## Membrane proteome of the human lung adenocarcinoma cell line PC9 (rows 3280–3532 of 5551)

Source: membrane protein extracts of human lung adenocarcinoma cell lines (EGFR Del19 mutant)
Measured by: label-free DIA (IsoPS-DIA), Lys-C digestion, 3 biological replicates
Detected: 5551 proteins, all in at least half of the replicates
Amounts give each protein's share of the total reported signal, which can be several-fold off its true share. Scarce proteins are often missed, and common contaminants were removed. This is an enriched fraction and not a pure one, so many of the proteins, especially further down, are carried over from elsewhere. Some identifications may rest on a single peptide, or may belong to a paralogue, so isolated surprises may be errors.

3280. LAMP3; 19 ppm, known location: cell surface and lysosome
3281. PAK1IP1; 19 ppm, known location: nucleus and nucleolus
3282. EP400; 19 ppm, known location: nucleus
3283. INTS11; 19 ppm, known location: nucleus and cytoplasm
3284. SCPEP1; 19 ppm, known location: secreted
3285. ME1; 19 ppm, known location: cytoplasm
3286. NIPSNAP3A; 19 ppm, known location: cytoplasm and cytosol
3287. FUCA2; 19 ppm, known location: secreted
3288. CUL5; 19 ppm, known location: nucleus
3289. VPS39; 19 ppm, known location: cytoplasm and lysosome
3290. TASOR; 19 ppm, known location: nucleus and chromosome
3291. AQR; 19 ppm, known location: nucleus and nucleoplasm
3292. PPP2R5C; 19 ppm, known location: nucleus and chromosome
3293. UBE2J1; 19 ppm, known location: endoplasmic reticulum
3294. CHMP3; 19 ppm, known location: cytoplasm and cytosol
3295. UBE2L3; 19 ppm, known location: nucleus and cytoplasm
3296. OVCA2; 19 ppm
3297. SHC1; 19 ppm, known location: cytoplasm and cell junction
3298. F2R; 19 ppm, known location: cell membrane
3299. SPATS2L; 19 ppm, known location: cytoplasm and nucleus
3300. RAB19; 19 ppm, known location: cell membrane
3301. FURIN; 19 ppm, known location: Golgi and cell membrane
3302. ALDH4A1; 19 ppm, known location: mitochondrion
3303. TUBGCP3; 19 ppm, known location: cytoplasm and cytoskeleton
3304. BCKDK; 19 ppm, known location: mitochondrion
3305. ATOX1; 19 ppm
3306. SPP1; 19 ppm, known location: secreted
3307. BROX; 19 ppm, known location: nucleus
3308. TLN2; 19 ppm, known location: cytoplasm and cell junction
3309. SOD1; 19 ppm, known location: cytoplasm and nucleus
3310. ABHD16A; 19 ppm, known location: membrane
3311. CLASP1; 19 ppm, known location: cytoplasm and cytoskeleton
3312. HIP1R; 19 ppm, known location: cytoplasm and perinuclear region
3313. TUBG1; 19 ppm, known location: cytoplasm and cytoskeleton
3314. SULT1A1; 19 ppm, known location: cytoplasm
3315. AIMP1; 19 ppm, known location: nucleus and cytoplasm
3316. SPRYD4; 19 ppm
3317. TRAM1; 19 ppm, known location: endoplasmic reticulum
3318. TDRKH; 19 ppm, known location: cytoplasm and mitochondrion
3319. VARS2; 19 ppm, known location: mitochondrion
3320. NOL9; 19 ppm, known location: nucleus and nucleolus
3321. MRPS21; 19 ppm, known location: mitochondrion
3322. FKBP15; 19 ppm, known location: cytoplasm and cell projection
3323. YBEY; 19 ppm, known location: nucleus
3324. H6PD; 19 ppm, known location: endoplasmic reticulum
3325. ADCK2; 19 ppm, known location: mitochondrion and membrane
3326. PSMG1; 19 ppm, known location: cytoplasm and endoplasmic reticulum
3327. COL12A1; 19 ppm, known location: secreted and extracellular space
3328. ABCF3; 19 ppm
3329. PRAF2; 19 ppm, known location: endosome membrane
3330. CRAT; 19 ppm, known location: endoplasmic reticulum and peroxisome
3331. KPNA3; 19 ppm, known location: cytoplasm and nucleus
3332. CRABP2; 19 ppm, known location: cytoplasm and endoplasmic reticulum
3333. EIF3J; 19 ppm, known location: cytoplasm
3334. EIF3G; 19 ppm, known location: cytoplasm and nucleus
3335. IDH1; 19 ppm, known location: cytoplasm and cytosol
3336. EIF2A; 19 ppm
3337. AVEN; 19 ppm, known location: endomembrane system
3338. TMEM38B; 19 ppm, known location: endoplasmic reticulum
3339. RAB2B; 19 ppm, known location: cell membrane and endoplasmic reticulum
3340. PELO; 19 ppm, known location: cytoplasm
3341. KLB; 19 ppm, known location: cell membrane
3342. FYN; 19 ppm, known location: cytoplasm and nucleus
3343. ITPA; 19 ppm, known location: cytoplasm
3344. PHLDA2; 19 ppm, known location: cytoplasm and membrane
3345. SC5D; 19 ppm, known location: endoplasmic reticulum
3346. PPP2R1B; 19 ppm
3347. S100A4; 18 ppm, known location: secreted and nucleus
3348. PARK7; 18 ppm, known location: cell membrane and cytoplasm
3349. FUBP1; 18 ppm, known location: nucleus
3350. MCFD2; 18 ppm, known location: endoplasmic reticulum and Golgi
3351. KGD4; 18 ppm, known location: mitochondrion
3352. GOLGA1; 18 ppm, known location: Golgi and cytoplasmic vesicle
3353. DNM1; 18 ppm, known location: cell membrane and membrane
3354. AAK1; 18 ppm, known location: cell membrane and membrane
3355. OLR1; 18 ppm, known location: cell membrane and membrane raft
3356. MRPS24; 18 ppm, known location: mitochondrion
3357. ACAD8; 18 ppm, known location: mitochondrion
3358. MROH1; 18 ppm, known location: lysosome
3359. CLDN4; 18 ppm, known location: cell junction and tight junction
3360. PCCA; 18 ppm, known location: mitochondrion
3361. ADCK5; 18 ppm, known location: membrane
3362. KNTC1; 18 ppm, known location: cytoplasm and nucleus
3363. SLC35E2B; 18 ppm, known location: membrane
3364. SLC12A6; 18 ppm, known location: cell membrane and basolateral cell membrane
3365. FAM98A; 18 ppm
3366. ACADS; 18 ppm, known location: mitochondrion
3367. MAGED1; 18 ppm, known location: cytoplasm and cell membrane
3368. ARSK; 18 ppm, known location: secreted and lysosome
3369. RPS19BP1; 18 ppm, known location: nucleus and nucleolus
3370. MICU1; 18 ppm, known location: mitochondrion
3371. GYS1; 18 ppm
3372. MRPS2; 18 ppm, known location: mitochondrion
3373. UBAP2L; 18 ppm, known location: nucleus and chromosome
3374. POLE; 18 ppm, known location: nucleus
3375. GCLC; 18 ppm
3376. NCAPD3; 18 ppm, known location: nucleus
3377. ABAT; 18 ppm, known location: mitochondrion
3378. NUP98; 18 ppm, known location: nucleus and nuclear pore complex
3379. SLC35C1; 18 ppm, known location: Golgi
3380. ARL4C; 18 ppm, known location: cell projection and filopodium
3381. REPS1; 18 ppm, known location: membrane and clathrin-coated pit
3382. CLTB; 18 ppm, known location: cytoplasmic vesicle membrane and membrane
3383. RPS6KB2; 18 ppm, known location: cytoplasm and nucleus
3384. RAB15; 18 ppm, known location: cell membrane
3385. PTCD1; 18 ppm, known location: mitochondrion
3386. DIP2B; 18 ppm, known location: cell projection and dendrite
3387. GRAMD1A; 18 ppm, known location: endoplasmic reticulum and cell membrane
3388. INTS4; 18 ppm, known location: nucleus and cytoplasm
3389. BFAR; 18 ppm, known location: endoplasmic reticulum
3390. GTF3C5; 18 ppm, known location: nucleus
3391. ABHD2; 18 ppm, known location: cell projection and cilium
3392. TSC2; 18 ppm, known location: lysosome and cytoplasm
3393. DDX42; 18 ppm, known location: cytoplasm and nucleus
3394. CNN2; 18 ppm
3395. DDB2; 18 ppm, known location: nucleus and chromosome
3396. DNTTIP1; 18 ppm, known location: nucleus
3397. FAF1; 18 ppm, known location: nucleus
3398. SERPINB1; 18 ppm, known location: secreted and cytoplasm
3399. NRCAM; 18 ppm, known location: cell membrane and cell projection
3400. CLGN; 18 ppm, known location: endoplasmic reticulum
3401. CCDC18; 18 ppm, known location: cytoplasm and cytoskeleton
3402. PARN; 18 ppm, known location: nucleus and cytoplasm
3403. CD55; 18 ppm, known location: cell membrane and secreted
3404. SLC19A2; 18 ppm, known location: cell membrane
3405. NMT1; 18 ppm, known location: cytoplasm and cytosol
3406. ABHD13; 18 ppm, known location: membrane
3407. IL10RB; 18 ppm, known location: membrane
3408. DOCK5; 18 ppm, known location: cytoplasm and cell membrane
3409. GNG2; 18 ppm, known location: cell membrane
3410. TAPBPL; 18 ppm, known location: cell membrane and endoplasmic reticulum
3411. NDUFA2; 18 ppm, known location: mitochondrion
3412. ALDH3B1; 18 ppm, known location: cell membrane
3413. AHCYL1; 18 ppm, known location: endoplasmic reticulum and cytoplasm
3414. DMAC1; 18 ppm, known location: mitochondrion
3415. NDUFAF6; 18 ppm, known location: mitochondrion and cytoplasm
3416. SNRPA; 18 ppm, known location: nucleus
3417. RBM43; 18 ppm
3418. ELP1; 18 ppm, known location: cytoplasm and nucleus
3419. EPS8L1; 18 ppm, known location: cytoplasm
3420. FABP7; 18 ppm, known location: cytoplasm
3421. DHFR; 18 ppm, known location: mitochondrion and cytoplasm
3422. CDK9; 18 ppm, known location: nucleus and cytoplasm
3423. COG5; 18 ppm, known location: cytoplasm and cytosol
3424. ATRN; 18 ppm, known location: cell membrane and secreted
3425. CDK11B; 18 ppm, known location: cytoplasm and nucleus
3426. SPTBN2; 18 ppm, known location: cytoplasm and cytoskeleton
3427. GPC4; 18 ppm, known location: cell membrane and secreted
3428. CHIC1; 17 ppm, known location: cell membrane and cytoplasmic vesicle
3429. CDC73; 17 ppm, known location: nucleus
3430. GET1; 17 ppm, known location: endoplasmic reticulum
3431. HNRNPLL; 17 ppm
3432. TOE1; 17 ppm, known location: nucleus and nucleolus
3433. ABCC10; 17 ppm, known location: cell membrane and basolateral cell membrane
3434. CHCHD4; 17 ppm, known location: mitochondrion
3435. CSNK2A2; 17 ppm, known location: nucleus and cytoplasm
3436. TRIM14; 17 ppm, known location: mitochondrion and cytoplasmic vesicle
3437. ABI1; 17 ppm, known location: cytoplasm and nucleus
3438. TWF1; 17 ppm, known location: cytoplasm and cytoskeleton
3439. PNPLA8; 17 ppm, known location: endoplasmic reticulum and mitochondrion
3440. PACS1; 17 ppm, known location: Golgi
3441. GET4; 17 ppm, known location: cytoplasm and cytosol
3442. LYAR; 17 ppm, known location: nucleus and nucleolus
3443. FADS1; 17 ppm, known location: endoplasmic reticulum and mitochondrion
3444. CPSF7; 17 ppm, known location: nucleus and cytoplasm
3445. PFDN2; 17 ppm, known location: nucleus and cytoplasm
3446. TMEM131L; 17 ppm, known location: cell membrane and cytoplasm
3447. TMC7; 17 ppm, known location: membrane
3448. MRPL17; 17 ppm, known location: mitochondrion
3449. GINM1; 17 ppm, known location: membrane
3450. PNO1; 17 ppm, known location: nucleus and nucleolus
3451. DNTTIP2; 17 ppm, known location: nucleus and nucleolus
3452. MRPL58; 17 ppm, known location: mitochondrion
3453. DYNC1LI2; 17 ppm, known location: cytoplasm and cytoskeleton
3454. AMMECR1; 17 ppm, known location: nucleus
3455. NSUN4; 17 ppm, known location: mitochondrion
3456. COQ3; 17 ppm, known location: mitochondrion
3457. CLCN2; 17 ppm, known location: cell membrane and basolateral cell membrane
3458. RALBP1; 17 ppm, known location: cell membrane and cytoplasm
3459. B4GAT1; 17 ppm, known location: Golgi
3460. KIAA1671; 17 ppm
3461. MAP3K11; 17 ppm, known location: cytoplasm and cytoskeleton
3462. IL1R2; 17 ppm, known location: secreted and cell membrane
3463. CDS2; 17 ppm, known location: endoplasmic reticulum
3464. PAFAH1B3; 17 ppm, known location: cytoplasm
3465. SLC25A14; 17 ppm, known location: mitochondrion
3466. ADSS2; 17 ppm, known location: cytoplasm and mitochondrion
3467. PISD; 17 ppm, known location: mitochondrion and cytoplasm
3468. TLE1; 17 ppm, known location: nucleus
3469. POLR2B; 17 ppm, known location: nucleus
3470. RBM8A; 17 ppm, known location: nucleus and cytoplasm
3471. HSPA4L; 17 ppm, known location: cytoplasm and nucleus
3472. ADSL; 17 ppm
3473. YTHDF3; 17 ppm, known location: cytoplasm and cytosol
3474. SEMA4B; 17 ppm, known location: membrane
3475. B4GALT2; 17 ppm, known location: Golgi
3476. EXOC8; 17 ppm, known location: cytoplasm and perinuclear region
3477. EHHADH; 17 ppm, known location: peroxisome
3478. TLR3; 17 ppm, known location: endoplasmic reticulum and endosome membrane
3479. FAM219A; 17 ppm
3480. LEMD3; 17 ppm, known location: nucleus
3481. UQCC5; 17 ppm, known location: mitochondrion
3482. ATF6B; 17 ppm, known location: endoplasmic reticulum and nucleus
3483. GLE1; 17 ppm, known location: nucleus and cytoplasm
3484. PYROXD2; 17 ppm, known location: mitochondrion
3485. TBK1; 17 ppm, known location: cytoplasm
3486. METTL17; 17 ppm, known location: mitochondrion
3487. PPID; 17 ppm, known location: cytoplasm and nucleus
3488. OSBPL9; 17 ppm, known location: late endosome membrane and Golgi
3489. SKIC2; 17 ppm, known location: nucleus and cytoplasm
3490. PLXNA3; 17 ppm, known location: cell membrane
3491. DHRS13; 17 ppm, known location: secreted
3492. TSR1; 17 ppm, known location: nucleus and nucleolus
3493. ACBD3; 17 ppm, known location: Golgi and mitochondrion
3494. EFNB2; 17 ppm, known location: cell membrane and cell junction
3495. CNN3; 17 ppm
3496. MRE11; 17 ppm, known location: nucleus and chromosome
3497. PML; 17 ppm, known location: nucleus and nucleoplasm
3498. TBC1D10B; 17 ppm, known location: cytoplasm and cell membrane
3499. LYRM1; 17 ppm, known location: nucleus
3500. PDP1; 17 ppm, known location: mitochondrion
3501. NANS; 17 ppm
3502. PPP2CA; 17 ppm, known location: cytoplasm and nucleus
3503. GRAMD2B; 17 ppm
3504. UBASH3B; 17 ppm, known location: cytoplasm and nucleus
3505. TPBG; 17 ppm, known location: cell membrane
3506. SRM; 17 ppm
3507. EPHA7; 17 ppm, known location: cell membrane
3508. BAG6; 17 ppm, known location: cytoplasm and cytosol
3509. PSMB2; 17 ppm, known location: cytoplasm and nucleus
3510. PTGR3; 17 ppm, known location: peroxisome
3511. SPTLC3; 17 ppm, known location: endoplasmic reticulum
3512. NIP7; 17 ppm, known location: nucleus and nucleolus
3513. SREBF2; 16 ppm, known location: endoplasmic reticulum and Golgi
3514. CBR4; 16 ppm, known location: mitochondrion
3515. KHSRP; 16 ppm, known location: nucleus and cytoplasm
3516. WASHC4; 16 ppm, known location: early endosome
3517. OAS3; 16 ppm, known location: cytoplasm and nucleus
3518. CACNA2D1; 16 ppm, known location: membrane and cell membrane
3519. FASTKD3; 16 ppm, known location: mitochondrion
3520. NHLRC3; 16 ppm, known location: secreted
3521. UFD1; 16 ppm, known location: nucleus and cytoplasm
3522. PSMD8; 16 ppm
3523. ELFN2; 16 ppm, known location: membrane
3524. GSTO1; 16 ppm, known location: cytoplasm and cytosol
3525. RUFY2; 16 ppm, known location: nucleus
3526. WDR43; 16 ppm, known location: nucleus and nucleolus
3527. SYAP1; 16 ppm, known location: cytoplasm and perinuclear region
3528. TTK; 16 ppm
3529. AHCTF1; 16 ppm, known location: cytoplasm and nucleus
3530. PTPRS; 16 ppm, known location: cell membrane and cell projection
3531. RBM12; 16 ppm, known location: nucleus
3532. ENPP5; 16 ppm, known location: secreted and membrane